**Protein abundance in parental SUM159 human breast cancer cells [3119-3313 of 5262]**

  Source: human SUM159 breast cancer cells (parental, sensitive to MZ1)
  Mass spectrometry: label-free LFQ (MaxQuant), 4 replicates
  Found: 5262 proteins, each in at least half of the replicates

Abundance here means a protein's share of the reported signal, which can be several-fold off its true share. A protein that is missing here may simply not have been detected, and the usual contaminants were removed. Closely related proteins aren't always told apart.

rank,symbol,accession,protein_name,amount (ppm),found_in
3119,LPCAT3,Q6P1A2,Lysophospholipid acyltransferase 5,18,4/4
3120,VAMP3,Q15836,Vesicle-associated membrane protein 3,18,4/4
3121,CCNK,O75909,Cyclin-K,18,4/4
3122,ARF5,P84085,ADP-ribosylation factor 5,18,4/4
3123,ZC3H18,Q86VM9,Zinc finger CCCH domain-containing protein 18,18,4/4
3124,DNAJC17,Q9NVM6,DnaJ homolog subfamily C member 17,18,4/4
3125,LIG1,P18858,DNA ligase 1,18,4/4
3126,RAB35,Q15286,Ras-related protein Rab-35,18,4/4
3127,NCOR2,Q9Y618,Nuclear receptor corepressor 2,18,4/4
3128,MFF,Q9GZY8,Mitochondrial fission factor,18,4/4
3129,MAP3K20,Q9NYL2,Mitogen-activated protein kinase kinase kinase 20,18,4/4
3130,HSPA13,P48723,Heat shock 70 kDa protein 13,18,4/4
3131,NUDT2,P50583,Bis(5'-nucleosyl)-tetraphosphatase [asymmetrical],18,4/4
3132,RRP7A,Q9Y3A4,Ribosomal RNA-processing protein 7 homolog A,18,4/4
3133,PRKCD,Q05655,Protein kinase C delta type,18,4/4
3134,ALAD,P13716,Delta-aminolevulinic acid dehydratase,18,4/4
3135,FAT1,Q14517,Protocadherin Fat 1,18,4/4
3136,YIF1B,Q5BJH7,Protein YIF1B,18,4/4
3137,KGD4,P82909,Alpha-ketoglutarate dehydrogenase component 4,18,4/4
3138,WDR74,Q6RFH5,WD repeat-containing protein 74,18,4/4
3139,PRORP,O15091,Mitochondrial ribonuclease P catalytic subunit,18,4/4
3140,UBP1,Q9NZI7,Upstream-binding protein 1,18,4/4
3141,CAP2,P40123,Adenylyl cyclase-associated protein 2,18,3/4
3142,L1RE1,Q9UN81,LINE-1 retrotransposable element ORF1 protein,18,4/4
3143,GOLM1,Q8NBJ4,Golgi membrane protein 1,17,4/4
3144,TRIM47,Q96LD4,E3 ubiquitin-protein ligase TRIM47,17,4/4
3145,REPS1,Q96D71,RalBP1-associated Eps domain-containing protein 1,17,4/4
3146,DNMBP,Q6XZF7,Dynamin-binding protein,17,4/4
3147,GTF2H4,Q92759,General transcription factor IIH subunit 4,17,4/4
3148,LSM14B,Q9BX40,Protein LSM14 homolog B,17,4/4
3149,KNSTRN,Q9Y448,Small kinetochore-associated protein,17,4/4
3150,POLR3A,O14802,DNA-directed RNA polymerase III subunit RPC1,17,4/4
3151,CTDP1,Q9Y5B0,RNA polymerase II subunit A C-terminal domain phosphatase,17,4/4
3152,DKK1/DKK2,O94907,Dickkopf-related protein 1,17,4/4
3153,CDH6,P55285,Cadherin-6,17,4/4
3154,TMEM126A,Q9H061,Transmembrane protein 126A,17,4/4
3155,PITPNA,Q00169,Phosphatidylinositol transfer protein alpha isoform,17,4/4
3156,GCDH,Q92947,"Glutaryl-CoA dehydrogenase, mitochondrial",17,4/4
3157,ANKRD28,O15084,Serine/threonine-protein phosphatase 6 regulatory ankyrin repeat subunit A,17,4/4
3158,CWC27,Q6UX04,Spliceosome-associated protein CWC27 homolog,17,4/4
3159,MIA2,Q96PC5,Melanoma inhibitory activity protein 2,17,4/4
3160,MVK,Q03426,Mevalonate kinase,17,4/4
3161,MAP7D3,Q8IWC1,MAP7 domain-containing protein 3,17,4/4
3162,VRK2,Q86Y07,Serine/threonine-protein kinase VRK2,17,4/4
3163,HTATSF1,O43719,17S U2 SnRNP complex component HTATSF1,17,4/4
3164,ACSL5,Q9ULC5,Long-chain-fatty-acid--CoA ligase 5,17,4/4
3165,IREB2,P48200,Iron-responsive element-binding protein 2,17,4/4
3166,MFN2,O95140,Mitofusin-2,17,4/4
3167,QPCTL,Q9NXS2,Glutaminyl-peptide cyclotransferase-like protein,17,4/4
3168,CIP2A,Q8TCG1,Protein CIP2A,17,4/4
3169,NUF2,Q9BZD4,Kinetochore protein Nuf2,17,4/4
3170,CCDC88A,Q3V6T2,Girdin,17,4/4
3171,COMMD9,Q9P000,COMM domain-containing protein 9,17,4/4
3172,SPC24,Q8NBT2,Kinetochore protein Spc24,17,4/4
3173,MTIF2,P46199,"Translation initiation factor IF-2, mitochondrial",17,4/4
3174,LRSAM1,Q6UWE0,E3 ubiquitin-protein ligase LRSAM1,17,4/4
3175,HIGD1A,Q9Y241,"HIG1 domain family member 1A, mitochondrial",17,4/4
3176,UBXN6,Q9BZV1,UBX domain-containing protein 6,17,4/4
3177,DLGAP5,Q15398,Disks large-associated protein 5,17,4/4
3178,SRCAP,Q6ZRS2,Helicase SRCAP,17,4/4
3179,PBXIP1,Q96AQ6,Pre-B-cell leukemia transcription factor-interacting protein 1,17,4/4
3180,MGAT1,P26572,"Alpha-1,3-mannosyl-glycoprotein 2-beta-N-acetylglucosaminyltransferase",17,4/4
3181,RWDD4,Q6NW29,RWD domain-containing protein 4,17,4/4
3182,GOLM2,Q6P4E1,Protein GOLM2,17,4/4
3183,ELOVL1,Q9BW60,Very long chain fatty acid elongase 1,17,4/4
3184,TTN,Q8WZ42,Titin,17,4/4
3185,MAPK3,P27361,Mitogen-activated protein kinase 3,17,4/4
3186,CTSS,P25774,Cathepsin S,17,4/4
3187,TPMT,P51580,Thiopurine S-methyltransferase,17,4/4
3188,PAK1IP1,Q9NWT1,p21-activated protein kinase-interacting protein 1,17,4/4
3189,RRAGC/RRAGD,Q9HB90,Ras-related GTP-binding protein C,17,4/4
3190,SHC1,P29353,SHC-transforming protein 1,17,4/4
3191,LSG1,Q9H089,Large subunit GTPase 1 homolog,17,4/4
3192,COPS7B,Q9H9Q2,COP9 signalosome complex subunit 7b,17,4/4
3193,RBPMS,Q93062,RNA-binding protein with multiple splicing,17,4/4
3194,ISY1,Q9ULR0,Pre-mRNA-splicing factor ISY1 homolog,17,4/4
3195,MRPL17,Q9NRX2,Large ribosomal subunit protein bL17m,17,4/4
3196,PCYOX1L,Q8NBM8,Prenylcysteine oxidase 1-like,17,4/4
3197,THYN1,Q9P016,Thymocyte nuclear protein 1,17,4/4
3198,RIPK2,O43353,Receptor-interacting serine/threonine-protein kinase 2,17,4/4
3199,ARIH1,Q9Y4X5,E3 ubiquitin-protein ligase ARIH1,17,4/4
3200,AGTRAP,Q6RW13,Type-1 angiotensin II receptor-associated protein,17,4/4
3201,C2orf49,Q9BVC5,Ashwin,17,4/4
3202,CTU2,Q2VPK5,Cytoplasmic tRNA 2-thiolation protein 2,17,4/4
3203,MRPL58,Q14197,Large ribosomal subunit protein mL62,17,4/4
3204,ASH2L,Q9UBL3,Set1/Ash2 histone methyltransferase complex subunit ASH2,17,4/4
3205,HMGCL,P35914,"Hydroxymethylglutaryl-CoA lyase, mitochondrial",17,4/4
3206,DDX55,Q8NHQ9,ATP-dependent RNA helicase DDX55,17,4/4
3207,USP19,O94966,Ubiquitin carboxyl-terminal hydrolase 19,17,4/4
3208,CDK11B/CDK11A,P21127,Cyclin-dependent kinase 11B,17,4/4
3209,MORC3,Q14149,MORC family CW-type zinc finger protein 3,17,4/4
3210,SPTBN2,O15020,"Spectrin beta chain, non-erythrocytic 2",17,4/4
3211,TLE3,Q04726,Transducin-like enhancer protein 3,17,4/4
3212,CTPS2,Q9NRF8,CTP synthase 2,17,4/4
3213,CFDP1,Q9UEE9,Craniofacial development protein 1,17,4/4
3214,TRUB1,Q8WWH5,Pseudouridylate synthase TRUB1,16,4/4
3215,EMC3,Q9P0I2,ER membrane protein complex subunit 3,16,4/4
3216,MXRA7,P84157,Matrix-remodeling-associated protein 7,16,4/4
3217,MRPS11,P82912,Small ribosomal subunit protein uS11m,16,4/4
3218,METTL1,Q9UBP6,tRNA (guanine-N(7)-)-methyltransferase,16,4/4
3219,CHD8,Q9HCK8,Chromodomain-helicase-DNA-binding protein 8,16,4/4
3220,PTGR2,Q8N8N7,Prostaglandin reductase 2,16,4/4
3221,PPP1R9B,Q96SB3,Neurabin-2,16,4/4
3222,ARMC6,Q6NXE6,Armadillo repeat-containing protein 6,16,4/4
3223,HDDC2,Q7Z4H3,5'-deoxynucleotidase HDDC2,16,4/4
3224,DDI2,Q5TDH0,Protein DDI1 homolog 2,16,4/4
3225,SBF1,O95248,Myotubularin-related protein 5,16,4/4
3226,RAMAC,Q9BTL3,RNA guanine-N7 methyltransferase activating subunit,16,4/4
3227,PEX14,O75381,Peroxisomal membrane protein PEX14,16,4/4
3228,ATAD2,Q6PL18,ATPase family AAA domain-containing protein 2,16,4/4
3229,MPP1,Q00013,55 kDa erythrocyte membrane protein,16,4/4
3230,SYNGR2,O43760,Synaptogyrin-2,16,4/4
3231,TMEM65,Q6PI78,Transmembrane protein 65,16,4/4
3232,SLC16A3,O15427,Monocarboxylate transporter 4,16,4/4
3233,OASL,Q15646,2'-5'-oligoadenylate synthase-like protein,16,4/4
3234,DPP7,Q9UHL4,Dipeptidyl peptidase 2,16,4/4
3235,TMEM70,Q9BUB7,"Transmembrane protein 70, mitochondrial",16,4/4
3236,DNASE1L1,P49184,Deoxyribonuclease-1-like 1,16,4/4
3237,SLC25A20,O43772,Mitochondrial carnitine/acylcarnitine carrier protein,16,4/4
3238,PANK4,Q9NVE7,4'-phosphopantetheine phosphatase,16,4/4
3239,CDK4,P11802,Cyclin-dependent kinase 4,16,4/4
3240,CAMSAP2,Q08AD1,Calmodulin-regulated spectrin-associated protein 2,16,4/4
3241,IFI35,P80217,Interferon-induced 35 kDa protein,16,4/4
3242,VPS18,Q9P253,Vacuolar protein sorting-associated protein 18 homolog,16,4/4
3243,HECTD3,Q5T447,E3 ubiquitin-protein ligase HECTD3,16,4/4
3244,ARL6IP4,Q66PJ3,ADP-ribosylation factor-like protein 6-interacting protein 4,16,4/4
3245,OTUD6B,Q8N6M0,Deubiquitinase OTUD6B,16,4/4
3246,HPS3,Q969F9,BLOC-2 complex member HPS3,16,4/4
3247,FGF2,P09038,Fibroblast growth factor 2,16,4/4
3248,RANBP6,O60518,Ran-binding protein 6,16,4/4
3249,VPS45,Q9NRW7,Vacuolar protein sorting-associated protein 45,16,4/4
3250,PAAF1,Q9BRP4,Proteasomal ATPase-associated factor 1,16,4/4
3251,DDX31,Q9H8H2,ATP-dependent DNA helicase DDX31,16,4/4
3252,APOO,Q9BUR5,MICOS complex subunit MIC26,16,4/4
3253,NOP9,Q86U38,Nucleolar protein 9,16,4/4
3254,STX6,O43752,Syntaxin-6,16,4/4
3255,MAPKAPK2,P49137,MAP kinase-activated protein kinase 2,16,4/4
3256,CCDC22,O60826,Coiled-coil domain-containing protein 22,16,4/4
3257,FHIP2A,Q5W0V3,FHF complex subunit HOOK interacting protein 2A,16,4/4
3258,AAGAB,Q6PD74,Alpha- and gamma-adaptin-binding protein p34,16,4/4
3259,FN3KRP,Q9HA64,Ketosamine-3-kinase,16,4/4
3260,CMAS,Q8NFW8,N-acylneuraminate cytidylyltransferase,16,4/4
3261,MALT1,Q9UDY8,Mucosa-associated lymphoid tissue lymphoma translocation protein 1,16,4/4
3262,SHCBP1,Q8NEM2,SHC SH2 domain-binding protein 1,16,4/4
3263,RMDN2,Q96LZ7,Regulator of microtubule dynamics protein 2,16,4/4
3264,CTTNBP2NL,Q9P2B4,CTTNBP2 N-terminal-like protein,16,4/4
3265,AP1S1,P61966,AP-1 complex subunit sigma-1A,16,4/4
3266,NSUN5,Q96P11,28S rRNA (cytosine-C(5))-methyltransferase,16,4/4
3267,DDX51,Q8N8A6,ATP-dependent RNA helicase DDX51,16,4/4
3268,ANO10,Q9NW15,Anoctamin-10,16,4/4
3269,WARS2,Q9UGM6,"Tryptophan--tRNA ligase, mitochondrial",16,4/4
3270,LPCAT4,Q643R3,Lysophospholipid acyltransferase LPCAT4,16,4/4
3271,RALB,P11234,Ras-related protein Ral-B,16,4/4
3272,OGFOD1,Q8N543,Prolyl 3-hydroxylase OGFOD1,16,4/4
3273,SNAPIN,O95295,SNARE-associated protein Snapin,16,4/4
3274,AHR,P35869,Aryl hydrocarbon receptor,16,4/4
3275,ACTR1B,P42025,Beta-centractin,16,4/4
3276,PPP1R21,Q6ZMI0,Protein phosphatase 1 regulatory subunit 21,16,4/4
3277,TFB2M,Q9H5Q4,"Dimethyladenosine transferase 2, mitochondrial",16,4/4
3278,PHLDB1,Q86UU1,Pleckstrin homology-like domain family B member 1,16,4/4
3279,FANCI,Q9NVI1,Fanconi anemia group I protein,16,4/4
3280,SNX8,Q9Y5X2,Sorting nexin-8,16,4/4
3281,SCAF8,Q9UPN6,SR-related and CTD-associated factor 8,16,4/4
3282,KTI12,Q96EK9,Protein KTI12 homolog,16,4/4
3283,EHBP1,Q8NDI1,EH domain-binding protein 1,16,4/4
3284,TBCC,Q15814,Tubulin-specific chaperone C,16,4/4
3285,LNPK,Q9C0E8,Endoplasmic reticulum junction formation protein lunapark,16,4/4
3286,RAB11FIP1,Q6WKZ4,Rab11 family-interacting protein 1,16,4/4
3287,CNOT10,Q9H9A5,CCR4-NOT transcription complex subunit 10,16,4/4
3288,MCRIP1,C9JLW8,Mapk-regulated corepressor-interacting protein 1,16,4/4
3289,GALNT1,Q10472,Polypeptide N-acetylgalactosaminyltransferase 1,16,4/4
3290,METTL26,Q96S19,Methyltransferase-like 26,15,4/4
3291,FADD,Q13158,FAS-associated death domain protein,15,4/4
3292,SUGP1,Q8IWZ8,SURP and G-patch domain-containing protein 1,15,4/4
3293,SIPA1,Q96FS4,Signal-induced proliferation-associated protein 1,15,4/4
3294,AXL,P30530,Tyrosine-protein kinase receptor UFO,15,4/4
3295,MAN1B1,Q9UKM7,"Endoplasmic reticulum mannosyl-oligosaccharide 1,2-alpha-mannosidase",15,4/4
3296,CDC42BPA,Q5VT25,Serine/threonine-protein kinase MRCK alpha,15,4/4
3297,LPCAT2,Q7L5N7,Lysophosphatidylcholine acyltransferase 2,15,4/4
3298,GINS4,Q9BRT9,DNA replication complex GINS protein SLD5,15,4/4
3299,RDH14,Q9HBH5,Retinol dehydrogenase 14,15,4/4
3300,MRPS15,P82914,Small ribosomal subunit protein uS15m,15,4/4
3301,SRC,P12931,Proto-oncogene tyrosine-protein kinase Src,15,4/4
3302,SMARCA2,P51531,SWI/SNF-related matrix-associated actin-dependent regulator of chromatin subfamily A member 2,15,4/4
3303,IFIT5,Q13325,Interferon-induced protein with tetratricopeptide repeats 5,15,4/4
3304,BRD2,P25440,Bromodomain-containing protein 2,15,4/4
3305,DUS2,Q9NX74,tRNA-dihydrouridine(20) synthase [NAD(P)+]-like,15,4/4
3306,GEMIN6,Q8WXD5,Gem-associated protein 6,15,4/4
3307,NT5C2,P49902,Cytosolic purine 5'-nucleotidase,15,4/4
3308,GTPBP10,A4D1E9,GTP-binding protein 10,15,4/4
3309,GFM2,Q969S9,"Ribosome-releasing factor 2, mitochondrial",15,4/4
3310,C11orf98,E9PRG8,Uncharacterized protein C11orf98,15,2/4
3311,IL6ST,P40189,Interleukin-6 receptor subunit beta,15,4/4
3312,ENOSF1,Q7L5Y1,Mitochondrial enolase superfamily member 1,15,4/4
3313,DCAF13,Q9NV06,DDB1- and CUL4-associated factor 13,15,4/4